**Small molecules identified in the sea surface microlayer of a seaspray mesocosm**

The sea surface microlayer is the thin film at the air–sea interface, where surface-active organic matter from plankton and bacteria accumulates before it is carried into the air as sea spray. Microlayer water was collected from a seawater mesocosm built to generate sea spray aerosols. Dissolved organic compounds were concentrated by solid-phase extraction and profiled by liquid chromatography with tandem mass spectrometry. Compounds were named by matching their fragment spectra to reference libraries.

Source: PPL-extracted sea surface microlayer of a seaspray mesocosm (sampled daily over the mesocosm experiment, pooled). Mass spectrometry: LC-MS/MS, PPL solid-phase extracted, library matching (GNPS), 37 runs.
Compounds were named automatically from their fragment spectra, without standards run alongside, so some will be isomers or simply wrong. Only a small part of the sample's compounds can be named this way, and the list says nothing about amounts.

• Dihydroactinidiolide	found in 33 of 37 runs
• Domoic acid	found in 19 of 37 runs
• Lumichrome	found in 11 of 37 runs
• Kynurenine	found in 4 of 37 runs
• Phenylalanine	found in 2 of 37 runs

Several identifications fit a productive surface ocean. Domoic acid is a neurotoxin made by Pseudo-nitzschia diatoms. Dihydroactinidiolide and lumichrome are breakdown products of carotenoids and riboflavin, respectively, and both form readily under light; as library matches, these names are putative and were not confirmed against standards.